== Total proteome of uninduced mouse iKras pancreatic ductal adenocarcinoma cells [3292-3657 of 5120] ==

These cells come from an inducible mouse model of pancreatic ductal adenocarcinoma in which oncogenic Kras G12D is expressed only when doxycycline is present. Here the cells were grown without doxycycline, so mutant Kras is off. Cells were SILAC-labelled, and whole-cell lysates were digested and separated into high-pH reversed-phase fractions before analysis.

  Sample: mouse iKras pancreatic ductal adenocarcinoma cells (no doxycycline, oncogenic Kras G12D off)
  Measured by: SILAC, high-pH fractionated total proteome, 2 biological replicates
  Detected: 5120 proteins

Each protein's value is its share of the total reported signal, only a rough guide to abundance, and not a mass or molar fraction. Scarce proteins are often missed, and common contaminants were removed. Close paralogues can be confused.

3292. Mrpl18 (Large ribosomal subunit protein uL18m)	9.7 ppm
3293. Ampd3 (AMP deaminase 3)	9.7 ppm
3294. Rock1 (Rho-associated protein kinase 1)	9.7 ppm
3295. Cpt1a (Carnitine O-palmitoyltransferase 1, liver isoform)	9.7 ppm
3296. Dido1 (Death-inducer obliterator 1)	9.7 ppm
3297. App (Amyloid-beta precursor protein)	9.7 ppm
3298. Wdtc1 (WD and tetratricopeptide repeats protein 1)	9.7 ppm
3299. Impa2 (Inositol monophosphatase 2)	9.7 ppm
3300. Mlst8 (Target of rapamycin complex subunit LST8)	9.7 ppm
3301. Pcnt (Pericentrin)	9.6 ppm
3302. Golga1 (Golgin subfamily A member 1)	9.6 ppm
3303. Ptpn21 (Tyrosine-protein phosphatase non-receptor type 21)	9.6 ppm
3304. Ikbkb (Inhibitor of nuclear factor kappa-B kinase subunit beta)	9.6 ppm
3305. Pdzd11 (PDZ domain-containing protein 11)	9.6 ppm
3306. Dhx8 (ATP-dependent RNA helicase DHX8)	9.6 ppm
3307. Nup35 (Nucleoporin NUP35)	9.6 ppm
3308. Hp1bp3 (Heterochromatin protein 1-binding protein 3)	9.6 ppm
3309. Dhx57 (Putative ATP-dependent RNA helicase DHX57)	9.6 ppm
3310. Mettl3 (N(6)-adenosine-methyltransferase catalytic subunit METTL3)	9.6 ppm
3311. Toe1 (Target of EGR1 protein 1)	9.5 ppm
3312. Naf1 (H/ACA ribonucleoprotein complex non-core subunit NAF1)	9.5 ppm
3313. Jak1 (Tyrosine-protein kinase JAK1)	9.5 ppm
3314. Loxl2 (Lysyl oxidase homolog 2)	9.5 ppm
3315. Cnnm4 (Metal transporter CNNM4)	9.5 ppm
3316. Pla2g6 (85/88 kDa calcium-independent phospholipase A2)	9.5 ppm
3317. Mrpl14 (Large ribosomal subunit protein uL14m)	9.5 ppm
3318. Man2b1 (Lysosomal alpha-mannosidase)	9.5 ppm
3319. Grk2 (Beta-adrenergic receptor kinase 1)	9.5 ppm
3320. Gm2a (Ganglioside GM2 activator)	9.5 ppm
3321. Rrs1 (Ribosome biogenesis regulatory protein homolog)	9.5 ppm
3322. Rp2 (Protein XRP2)	9.5 ppm
3323. Rhog (Rho-related GTP-binding protein RhoG)	9.5 ppm
3324. Trim26 (Tripartite motif-containing protein 26)	9.4 ppm
3325. Maged1 (Melanoma-associated antigen D1)	9.4 ppm
3326. Rnf31 (E3 ubiquitin-protein ligase RNF31)	9.4 ppm
3327. Cox6a1 (Cytochrome c oxidase subunit 6A1, mitochondrial)	9.4 ppm
3328. Dhrs7b (Dehydrogenase/reductase SDR family member 7B)	9.4 ppm
3329. Mrpl23 (Large ribosomal subunit protein uL23m)	9.4 ppm
3330. Sh3bgrl2 (SH3 domain-binding glutamic acid-rich-like protein 2)	9.4 ppm
3331. Dsg2 (Desmoglein-2)	9.4 ppm
3332. Adpgk (ADP-dependent glucokinase)	9.3 ppm
3333. Oasl1 (2'-5'-oligoadenylate synthase-like protein 1)	9.3 ppm
3334. Hmga2 (High mobility group protein HMGI-C)	9.3 ppm
3335. Imp3 (U3 small nucleolar ribonucleoprotein protein IMP3)	9.3 ppm
3336. Mvb12a (Multivesicular body subunit 12A)	9.3 ppm
3337. Tbl2 (Transducin beta-like protein 2)	9.3 ppm
3338. Q91WD4 (UPF0415 protein C7orf25 homolog)	9.3 ppm
3339. Mapkap1 (Target of rapamycin complex 2 subunit MAPKAP1)	9.3 ppm
3340. Faim (Fas apoptotic inhibitory molecule 1)	9.3 ppm
3341. Stn1 (CST complex subunit STN1)	9.2 ppm
3342. Kif1b (Kinesin-like protein KIF1B)	9.2 ppm
3343. Gatad2a (Transcriptional repressor p66 alpha)	9.2 ppm
3344. Sh3bp4 (SH3 domain-binding protein 4)	9.2 ppm
3345. Vipas39 (Spermatogenesis-defective protein 39 homolog)	9.2 ppm
3346. Mlkl (Mixed lineage kinase domain-like protein)	9.2 ppm
3347. Asap1 (Arf-GAP with SH3 domain, ANK repeat and PH domain-containing protein 1)	9.2 ppm
3348. Poglut2 (Protein O-glucosyltransferase 2)	9.2 ppm
3349. Trim3 (Tripartite motif-containing protein 3)	9.2 ppm
3350. Srsf4 (Serine/arginine-rich splicing factor 4)	9.2 ppm
3351. Ift20 (Intraflagellar transport protein 20 homolog)	9.1 ppm
3352. Smarcad1 (SWI/SNF-related matrix-associated actin-dependent regulator of chromatin subfamily A containing DEAD/H box 1)	9.1 ppm
3353. Ssh2 (Protein phosphatase Slingshot homolog 2)	9.1 ppm, seen in 1 of 2
3354. Mcmbp (Mini-chromosome maintenance complex-binding protein)	9.1 ppm
3355. Ssbp3/Ssbp2 (Single-stranded DNA-binding protein 3)	9.1 ppm
3356. Spast (Spastin)	9.1 ppm
3357. Nop53 (Ribosome biogenesis protein NOP53)	9.1 ppm
3358. Bckdk (Branched-chain alpha-ketoacid dehydrogenase kinase)	9 ppm
3359. Lsm14b (Protein LSM14 homolog B)	9 ppm
3360. Atg4b (Cysteine protease ATG4B)	9 ppm
3361. Tmem263 (Transmembrane protein 263)	9 ppm
3362. Gk (Glycerol kinase)	9 ppm
3363. Fbxw11 (F-box/WD repeat-containing protein 11)	9 ppm
3364. H1-1 (Histone H1.1)	9 ppm
3365. Rmdn1 (Regulator of microtubule dynamics protein 1)	9 ppm
3366. Ecm1 (Extracellular matrix protein 1)	9 ppm
3367. Mindy3 (Ubiquitin carboxyl-terminal hydrolase MINDY-3)	9 ppm
3368. Rmnd5a (E3 ubiquitin-protein ligase RMND5A)	9 ppm
3369. Hnrnph3 (Heterogeneous nuclear ribonucleoprotein H3)	8.9 ppm
3370. Lcmt1 (Leucine carboxyl methyltransferase 1)	8.9 ppm
3371. Tarbp1 (tRNA (guanosine(18)-2'-O)-methyltransferase TARBP1)	8.9 ppm
3372. Poglut1 (Protein O-glucosyltransferase 1)	8.9 ppm
3373. Chka (Choline kinase alpha)	8.9 ppm
3374. Sfswap (Splicing factor, suppressor of white-apricot homolog)	8.9 ppm
3375. Ppp1r11 (E3 ubiquitin-protein ligase PPP1R11)	8.9 ppm
3376. Meak7 (MTOR-associated protein MEAK7)	8.9 ppm
3377. Pkn1 (Serine/threonine-protein kinase N1)	8.8 ppm
3378. Bpnt2 (Golgi-resident adenosine 3',5'-bisphosphate 3'-phosphatase)	8.8 ppm
3379. Gyg1 (Glycogenin-1)	8.8 ppm
3380. Nsrp1 (Nuclear speckle splicing regulatory protein 1)	8.8 ppm
3381. Dmxl1 (DmX-like protein 1)	8.8 ppm
3382. Chmp4c (Charged multivesicular body protein 4c)	8.8 ppm
3383. Dtd2 (D-aminoacyl-tRNA deacylase 2)	8.7 ppm
3384. Cfdp1 (Craniofacial development protein 1)	8.7 ppm
3385. Phactr4 (Phosphatase and actin regulator 4)	8.7 ppm
3386. Abcb1b/Abcb1a (ATP-dependent translocase ABCB1)	8.7 ppm
3387. Ado (2-aminoethanethiol dioxygenase)	8.7 ppm
3388. Ciao3 (Cytosolic iron-sulfur assembly component 3)	8.7 ppm
3389. Aldh3a1 (Aldehyde dehydrogenase, dimeric NADP-preferring)	8.7 ppm
3390. Clip2 (CAP-Gly domain-containing linker protein 2)	8.7 ppm
3391. Fbxo2 (F-box only protein 2)	8.7 ppm
3392. Epn2 (Epsin-2)	8.7 ppm
3393. Nipsnap3b (Protein NipSnap homolog 3B)	8.7 ppm
3394. Wnk4 (Serine/threonine-protein kinase WNK4)	8.7 ppm
3395. Nsa2 (Ribosome biogenesis protein NSA2 homolog)	8.7 ppm
3396. Commd6 (COMM domain-containing protein 6)	8.6 ppm
3397. Haus5 (HAUS augmin-like complex subunit 5)	8.6 ppm
3398. Rfc3 (Replication factor C subunit 3)	8.6 ppm
3399. Stx4 (Syntaxin-4)	8.6 ppm
3400. Ikbkg (NF-kappa-B essential modulator)	8.6 ppm
3401. Pik3cb (Phosphatidylinositol 4,5-bisphosphate 3-kinase catalytic subunit beta isoform)	8.6 ppm
3402. Mia3 (Transport and Golgi organization protein 1 homolog)	8.6 ppm
3403. Gdpgp1 (GDP-D-glucose phosphorylase 1)	8.6 ppm
3404. Jund (Transcription factor JunD)	8.6 ppm
3405. Slu7 (Pre-mRNA-splicing factor SLU7)	8.6 ppm
3406. Mrps17 (Small ribosomal subunit protein uS17m)	8.5 ppm
3407. Vti1b (Vesicle transport through interaction with t-SNAREs homolog 1B)	8.5 ppm
3408. Znf830 (Zinc finger protein 830)	8.5 ppm
3409. Gigyf1 (GRB10-interacting GYF protein 1)	8.5 ppm
3410. Ypel5 (Protein yippee-like 5)	8.5 ppm
3411. Ccna2 (Cyclin-A2)	8.5 ppm, seen in 1 of 2
3412. Bcl2l1 (Bcl-2-like protein 1)	8.5 ppm
3413. Fkbp10 (Peptidyl-prolyl cis-trans isomerase FKBP10)	8.5 ppm
3414. Arrb1 (Beta-arrestin-1)	8.5 ppm
3415. Serpina3g (Serine protease inhibitor A3G)	8.5 ppm
3416. Mtmr6 (Phosphatidylinositol-3,5-bisphosphate 3-phosphatase MTMR6)	8.5 ppm
3417. Swi5 (DNA repair protein SWI5 homolog)	8.5 ppm
3418. Tti1 (TELO2-interacting protein 1 homolog)	8.5 ppm
3419. Mrpl38 (Large ribosomal subunit protein mL38)	8.5 ppm
3420. Hs2st1 (Heparan sulfate 2-O-sulfotransferase 1)	8.4 ppm
3421. Lyar (Cell growth-regulating nucleolar protein)	8.4 ppm
3422. Cdc27 (Cell division cycle protein 27 homolog)	8.4 ppm
3423. Nob1 (RNA-binding protein NOB1)	8.4 ppm
3424. Ankrd52 (Serine/threonine-protein phosphatase 6 regulatory ankyrin repeat subunit C)	8.4 ppm
3425. Usp16 (Ubiquitin carboxyl-terminal hydrolase 16)	8.4 ppm
3426. Acbd6 (Acyl-CoA-binding domain-containing protein 6)	8.4 ppm
3427. Mrpl58 (Large ribosomal subunit protein mL62)	8.4 ppm
3428. Sdc4 (Syndecan-4)	8.4 ppm
3429. Arhgap18 (Rho GTPase-activating protein 18)	8.4 ppm
3430. Supv3l1 (ATP-dependent RNA helicase SUPV3L1, mitochondrial)	8.4 ppm
3431. Asap2 (Arf-GAP with SH3 domain, ANK repeat and PH domain-containing protein 2)	8.4 ppm
3432. Prim2 (DNA primase large subunit)	8.4 ppm
3433. Stk4 (Serine/threonine-protein kinase 4)	8.4 ppm
3434. Snap23 (Synaptosomal-associated protein 23)	8.4 ppm
3435. Uhrf2 (E3 ubiquitin-protein ligase UHRF2)	8.4 ppm
3436. Chtop (Chromatin target of PRMT1 protein)	8.4 ppm
3437. Chchd4 (Mitochondrial intermembrane space import and assembly protein 40)	8.4 ppm
3438. Ncdn (Neurochondrin)	8.3 ppm
3439. Fem1b (Protein fem-1 homolog B)	8.3 ppm
3440. Kank1 (KN motif and ankyrin repeat domains 1)	8.3 ppm
3441. Ddx41 (Probable ATP-dependent RNA helicase DDX41)	8.3 ppm
3442. Hmgn5 (High mobility group nucleosome-binding domain-containing protein 5)	8.3 ppm
3443. Klhl13 (Kelch-like protein 13)	8.3 ppm
3444. Naa20 (N-alpha-acetyltransferase 20)	8.3 ppm
3445. Ccdc50 (Coiled-coil domain-containing protein 50)	8.3 ppm
3446. Wipi1 (WD repeat domain phosphoinositide-interacting protein 1)	8.3 ppm
3447. Cmip (C-Maf-inducing protein)	8.3 ppm
3448. Aagab (Alpha- and gamma-adaptin-binding protein p34)	8.2 ppm
3449. Tsc2 (Tuberin)	8.2 ppm
3450. Isoc2a (Isochorismatase domain-containing protein 2A)	8.2 ppm
3451. Fam120b (Constitutive coactivator of peroxisome proliferator-activated receptor gamma)	8.2 ppm
3452. Osbpl1a (Oxysterol-binding protein-related protein 1)	8.2 ppm
3453. Rigi (Antiviral innate immune response receptor RIG-I)	8.2 ppm
3454. Tanc1 (Protein TANC1)	8.2 ppm
3455. Atg3 (Ubiquitin-like-conjugating enzyme ATG3)	8.2 ppm
3456. Nf1 (Neurofibromin)	8.2 ppm
3457. Itgb3 (Integrin beta-3)	8.2 ppm
3458. Galnt2 (Polypeptide N-acetylgalactosaminyltransferase 2)	8.2 ppm
3459. Araf (Serine/threonine-protein kinase A-Raf)	8.2 ppm
3460. Armt1 (Damage-control phosphatase ARMT1)	8.2 ppm
3461. Rabep1 (Rab GTPase-binding effector protein 1)	8.2 ppm
3462. Pcbd1 (Pterin-4-alpha-carbinolamine dehydratase)	8.2 ppm
3463. Ston1 (Stonin-1)	8.2 ppm
3464. Rasa1 (Ras GTPase-activating protein 1)	8.2 ppm
3465. Sdf2 (Stromal cell-derived factor 2)	8.2 ppm
3466. Pold3 (DNA polymerase delta subunit 3)	8.2 ppm
3467. Acap2 (Arf-GAP with coiled-coil, ANK repeat and PH domain-containing protein 2)	8.1 ppm
3468. Anapc4 (Anaphase-promoting complex subunit 4)	8.1 ppm
3469. Ccn1 (CCN family member 1)	8.1 ppm
3470. Ergic1 (Endoplasmic reticulum-Golgi intermediate compartment protein 1)	8.1 ppm
3471. Phc2 (Polyhomeotic-like protein 2)	8.1 ppm
3472. Iscu (Iron-sulfur cluster assembly enzyme ISCU)	8.1 ppm
3473. Tut7 (Terminal uridylyltransferase 7)	8.1 ppm
3474. Slx9 (Ribosome biogenesis protein SLX9 homolog)	8.1 ppm
3475. Snx17 (Sorting nexin-17)	8.1 ppm
3476. Mtdh (Protein LYRIC)	8.1 ppm
3477. Cfap20 (Cilia- and flagella-associated protein 20)	8.1 ppm
3478. Smg9 (Nonsense-mediated mRNA decay factor SMG9)	8.1 ppm
3479. L3hypdh (Trans-L-3-hydroxyproline dehydratase)	8.1 ppm
3480. Nbea (Neurobeachin)	8.1 ppm
3481. Gphn (Gephyrin)	8.1 ppm
3482. Sdc1 (Syndecan-1)	8 ppm
3483. Rnaseh2c (Ribonuclease H2 subunit C)	8 ppm
3484. Ranbp10 (Ran-binding protein 10)	8 ppm
3485. Rpia (Ribose-5-phosphate isomerase)	8 ppm
3486. Riok3 (Serine/threonine-protein kinase RIO3)	8 ppm
3487. Enpp4 (Bis(5'-adenosyl)-triphosphatase enpp4)	8 ppm
3488. Smyd2 (N-lysine methyltransferase SMYD2)	8 ppm
3489. Kifbp (KIF-binding protein)	8 ppm
3490. Ska3 (SKA complex subunit 3)	8 ppm
3491. Hsdl1 (Inactive hydroxysteroid dehydrogenase-like protein 1)	8 ppm
3492. Crtap (Cartilage-associated protein)	8 ppm
3493. Cmtr1 (Cap-specific mRNA (nucleoside-2'-O-)-methyltransferase 1)	8 ppm
3494. Wdhd1 (WD repeat and HMG-box DNA-binding protein 1)	8 ppm
3495. Tdp1 (Tyrosyl-DNA phosphodiesterase 1)	8 ppm
3496. Cyb5r1 (NADH-cytochrome b5 reductase 1)	8 ppm
3497. Psmf1 (Proteasome inhibitor PI31 subunit)	8 ppm
3498. Stom (Stomatin)	8 ppm
3499. Med21 (Mediator of RNA polymerase II transcription subunit 21)	8 ppm
3500. Gcc1 (GRIP and coiled-coil domain-containing protein 1)	8 ppm
3501. Tbc1d1 (TBC1 domain family member 1)	8 ppm
3502. Abhd6 (Monoacylglycerol lipase ABHD6)	7.9 ppm
3503. Zc3h18 (Zinc finger CCCH domain-containing protein 18)	7.9 ppm
3504. Shroom2 (Protein Shroom2)	7.9 ppm
3505. Hltf (Helicase-like transcription factor)	7.9 ppm
3506. Qtrt2 (Queuine tRNA-ribosyltransferase accessory subunit 2)	7.9 ppm
3507. Slc1a5 (Amino acid transporter)	7.9 ppm
3508. Snrpb2 (U2 small nuclear ribonucleoprotein B'')	7.9 ppm
3509. Rabgef1 (Rab5 GDP/GTP exchange factor)	7.9 ppm
3510. Chm (Rab proteins geranylgeranyltransferase component A 1)	7.9 ppm
3511. Mtpap (Poly(A) RNA polymerase, mitochondrial)	7.9 ppm
3512. Cenpe (Centromere-associated protein E)	7.9 ppm
3513. Gemin6 (Gem-associated protein 6)	7.8 ppm
3514. Fastkd2 (FAST kinase domain-containing protein 2, mitochondrial)	7.8 ppm
3515. Dck (Deoxycytidine kinase)	7.8 ppm
3516. Ptp4a2 (Protein tyrosine phosphatase type IVA 2)	7.8 ppm
3517. Nudt14 (Uridine diphosphate glucose pyrophosphatase NUDT14)	7.8 ppm
3518. Mapda (N6-Methyl-AMP deaminase)	7.8 ppm
3519. Scfd2 (Sec1 family domain-containing protein 2)	7.8 ppm
3520. Sipa1l1 (Signal-induced proliferation-associated 1-like protein 1)	7.8 ppm
3521. Limd2 (LIM domain-containing protein 2)	7.8 ppm
3522. Ivd (Isovaleryl-CoA dehydrogenase, mitochondrial)	7.8 ppm
3523. Ppic (Peptidyl-prolyl cis-trans isomerase C)	7.8 ppm
3524. Ift22 (Intraflagellar transport protein 22 homolog)	7.8 ppm
3525. Ptgs1 (Prostaglandin G/H synthase 1)	7.8 ppm
3526. Urb2 (URB2 ribosome biogenesis 2 homolog (S. cerevisiae))	7.8 ppm
3527. Lrrfip2 (Leucine-rich repeat flightless-interacting protein 2)	7.8 ppm
3528. Cdc42bpa (Serine/threonine-protein kinase MRCK alpha)	7.7 ppm
3529. Nemf (Ribosome quality control complex subunit NEMF)	7.7 ppm
3530. Nol8 (Nucleolar protein 8)	7.7 ppm
3531. Ankrd13a (Ankyrin repeat domain-containing protein 13A)	7.7 ppm
3532. Lrrc20 (Leucine-rich repeat-containing protein 20)	7.7 ppm
3533. Hspa13 (Heat shock 70 kDa protein 13)	7.7 ppm
3534. Agap1 (Arf-GAP with GTPase, ANK repeat and PH domain-containing protein 1)	7.7 ppm
3535. Rps6ka4 (Ribosomal protein S6 kinase alpha-4)	7.7 ppm
3536. Ddi2 (Protein DDI1 homolog 2)	7.7 ppm
3537. Trappc5 (Trafficking protein particle complex subunit 5)	7.7 ppm
3538. Ncstn (Nicastrin)	7.7 ppm
3539. Sil1 (Nucleotide exchange factor SIL1)	7.7 ppm
3540. Obscn (Obscurin)	7.7 ppm
3541. Chrac1 (Chromatin accessibility complex protein 1)	7.7 ppm
3542. Dctn6 (Dynactin subunit 6)	7.7 ppm
3543. Polb (DNA polymerase beta)	7.7 ppm
3544. Sipa1l3 (Signal-induced proliferation-associated 1-like protein 3)	7.7 ppm
3545. Klhdc4 (Kelch domain-containing protein 4)	7.7 ppm
3546. Slfn9 (Schlafen family member 9)	7.7 ppm
3547. Tbcel (Tubulin-specific chaperone cofactor E-like protein)	7.6 ppm
3548. Haghl (Hydroxyacylglutathione hydrolase-like protein)	7.6 ppm
3549. Golm1 (Golgi membrane protein 1)	7.6 ppm
3550. Mrps21 (Small ribosomal subunit protein bS21m)	7.6 ppm
3551. Phf14 (PHD finger protein 14)	7.6 ppm
3552. Sltm (SAFB-like transcription modulator)	7.6 ppm
3553. Lrpap1 (Alpha-2-macroglobulin receptor-associated protein)	7.6 ppm
3554. Mid1 (E3 ubiquitin-protein ligase Midline-1)	7.6 ppm
3555. Plaat3 (Phospholipase A and acyltransferase 3)	7.6 ppm
3556. Arl6 (ADP-ribosylation factor-like protein 6)	7.6 ppm
3557. Gga3 (ADP-ribosylation factor-binding protein GGA3)	7.6 ppm
3558. Tfdp1 (Transcription factor Dp-1)	7.5 ppm
3559. Usp22/Usp27x (Ubiquitin carboxyl-terminal hydrolase 22)	7.5 ppm
3560. Ubr3 (E3 ubiquitin-protein ligase UBR3)	7.5 ppm
3561. Trmt13 (tRNA:m(4)X modification enzyme TRM13 homolog)	7.5 ppm
3562. Nagk (N-acetyl-D-glucosamine kinase)	7.5 ppm
3563. Ifi30 (Gamma-interferon-inducible lysosomal thiol reductase)	7.5 ppm
3564. Lzts2 (Leucine zipper putative tumor suppressor 2)	7.5 ppm
3565. Clasp2 (CLIP-associating protein 2)	7.5 ppm
3566. Wasf1 (Actin-binding protein WASF1)	7.5 ppm
3567. Hsd17b8 ((3R)-3-hydroxyacyl-CoA dehydrogenase)	7.4 ppm
3568. Tbc1d8b (TBC1 domain family member 8B)	7.4 ppm
3569. Atp2c1 (Calcium-transporting ATPase type 2C member 1)	7.4 ppm
3570. Nhlrc3 (NHL repeat-containing protein 3)	7.4 ppm
3571. Trim2 (Tripartite motif-containing protein 2)	7.4 ppm
3572. Helz2 (3'-5' exoribonuclease HELZ2)	7.4 ppm
3573. Alkbh5 (RNA demethylase ALKBH5)	7.4 ppm
3574. Arf2 (ADP-ribosylation factor 2)	7.4 ppm
3575. Exosc1 (Exosome complex component CSL4)	7.4 ppm
3576. Cdk17 (Cyclin-dependent kinase 17)	7.4 ppm
3577. Wdr81 (WD repeat-containing protein 81)	7.4 ppm
3578. Smarcd3 (SWI/SNF-related matrix-associated actin-dependent regulator of chromatin subfamily D member 3)	7.4 ppm
3579. Clybl (Citramalyl-CoA lyase, mitochondrial)	7.4 ppm
3580. Dpm1 (Dolichol-phosphate mannosyltransferase subunit 1)	7.4 ppm
3581. Tmlhe (Trimethyllysine dioxygenase, mitochondrial)	7.4 ppm
3582. Ctu1 (Cytoplasmic tRNA 2-thiolation protein 1)	7.4 ppm
3583. Eya3 (Protein phosphatase EYA3)	7.3 ppm
3584. Lamb3 (Laminin subunit beta-3)	7.3 ppm
3585. Ccdc97 (Coiled-coil domain-containing protein 97)	7.3 ppm
3586. Sparc (SPARC)	7.3 ppm
3587. Bnip2 (BCL2/adenovirus E1B 19 kDa protein-interacting protein 2)	7.3 ppm
3588. Snx8 (Sorting nexin-8)	7.3 ppm
3589. Gtf2e1 (General transcription factor IIE subunit 1)	7.3 ppm
3590. Cnot2 (CCR4-NOT transcription complex subunit 2)	7.3 ppm
3591. Ston2 (Stonin-2)	7.3 ppm
3592. Brd7 (Bromodomain-containing protein 7)	7.3 ppm
3593. Igf1r (Insulin-like growth factor 1 receptor)	7.3 ppm
3594. Lmf2 (Lipase maturation factor 2)	7.3 ppm
3595. Sec14l1 (SEC14-like protein 1)	7.3 ppm
3596. Ift80 (Intraflagellar transport protein 80 homolog)	7.3 ppm
3597. Coq9 (Ubiquinone biosynthesis protein COQ9, mitochondrial)	7.3 ppm
3598. Wfdc2 (WAP four-disulfide core domain protein 2)	7.3 ppm
3599. Galm (Galactose mutarotase)	7.3 ppm
3600. Fads2 (Acyl-CoA 6-desaturase)	7.3 ppm
3601. Spin1 (Spindlin-1)	7.2 ppm
3602. Abcd3 (ATP-binding cassette sub-family D member 3)	7.2 ppm
3603. Ubp1 (Upstream-binding protein 1)	7.2 ppm
3604. Csad (Cysteine sulfinic acid decarboxylase)	7.2 ppm
3605. Psme3ip1 (PSME3-interacting protein)	7.2 ppm
3606. Dars2 (Aspartate--tRNA ligase, mitochondrial)	7.2 ppm
3607. Tex10 (Testis-expressed protein 10)	7.2 ppm
3608. Ythdf2 (YTH domain-containing family protein 2)	7.2 ppm
3609. Med17 (Mediator of RNA polymerase II transcription subunit 17)	7.2 ppm
3610. Apbb2 (Amyloid beta precursor protein binding family B member 2)	7.1 ppm
3611. Ube2g2 (Ubiquitin-conjugating enzyme E2 G2)	7.1 ppm
3612. Ap4b1 (AP-4 complex subunit beta-1)	7.1 ppm
3613. Rimoc1 (RAB7A-interacting MON1-CCZ1 complex subunit 1)	7.1 ppm
3614. Eef2k (Eukaryotic elongation factor 2 kinase)	7.1 ppm
3615. Rnf181 (E3 ubiquitin-protein ligase RNF181)	7.1 ppm
3616. Itch (E3 ubiquitin-protein ligase Itchy)	7.1 ppm
3617. Isca2 (Iron-sulfur cluster assembly 2 homolog, mitochondrial)	7.1 ppm
3618. Kat7 (Histone acetyltransferase KAT7)	7.1 ppm
3619. Homer3 (Homer protein homolog 3)	7.1 ppm
3620. Trub2 (Pseudouridylate synthase TRUB2, mitochondrial)	7.1 ppm
3621. Exosc6 (Exosome complex component MTR3)	7 ppm
3622. Map3k2 (Mitogen-activated protein kinase kinase kinase 2)	7 ppm
3623. Polr3a (DNA-directed RNA polymerase)	7 ppm
3624. Rabl6 (Rab-like protein 6)	7 ppm
3625. Kif4 (Chromosome-associated kinesin KIF4)	7 ppm
3626. Rtf2 (Replication termination factor 2)	7 ppm
3627. Ehbp1 (EH domain-binding protein 1)	7 ppm
3628. Pxdn (Peroxidasin homolog)	7 ppm
3629. Ube2b (Ubiquitin-conjugating enzyme E2 B)	7 ppm
3630. Tefm (Transcription elongation factor, mitochondrial)	7 ppm
3631. Ptar1 (Protein prenyltransferase alpha subunit repeat containing 1)	7 ppm
3632. Ddx55 (ATP-dependent RNA helicase DDX55)	7 ppm
3633. Nbas (Neuroblastoma amplified sequence)	7 ppm
3634. Med11 (Mediator of RNA polymerase II transcription subunit 11)	7 ppm
3635. Irf2bp1 (Interferon regulatory factor 2-binding protein 1)	6.9 ppm
3636. Poglut3 (Protein O-glucosyltransferase 3)	6.9 ppm
3637. Rc3h1 (Roquin-1)	6.9 ppm
3638. Prorsd1 (Prolyl-tRNA synthetase associated domain-containing protein 1)	6.9 ppm
3639. Pgrmc1 (Membrane-associated progesterone receptor component 1)	6.9 ppm
3640. Ldlrap1 (Low density lipoprotein receptor adapter protein 1)	6.9 ppm
3641. Zfyve26 (Zinc finger FYVE domain-containing protein 26)	6.9 ppm
3642. Cox15 (Heme A synthase COX15)	6.9 ppm
3643. Ints15 (Integrator complex subunit 15)	6.9 ppm
3644. Chchd5 (Coiled-coil-helix-coiled-coil-helix domain-containing protein 5)	6.9 ppm
3645. Pdxp (Chronophin)	6.9 ppm
3646. Zmpste24 (CAAX prenyl protease 1 homolog)	6.9 ppm
3647. Rbm42 (RNA-binding protein 42)	6.9 ppm
3648. Aif1l (Allograft inflammatory factor 1-like)	6.9 ppm
3649. Ttc3 (E3 ubiquitin-protein ligase TTC3)	6.9 ppm
3650. Stt3a (Dolichyl-diphosphooligosaccharide--protein glycosyltransferase subunit STT3A)	6.9 ppm
3651. Cpsf4 (Cleavage and polyadenylation specificity factor subunit 4)	6.9 ppm
3652. Depdc7 (DEP domain-containing protein 7)	6.8 ppm
3653. Prmt6 (Protein arginine N-methyltransferase 6)	6.8 ppm
3654. Atp2b4 (Plasma membrane calcium-transporting ATPase 4)	6.8 ppm
3655. Bag3 (BAG family molecular chaperone regulator 3)	6.8 ppm
3656. Stxbp5 (Syntaxin-binding protein 5)	6.8 ppm
3657. Arid5b (AT-rich interactive domain-containing protein 5B)	6.8 ppm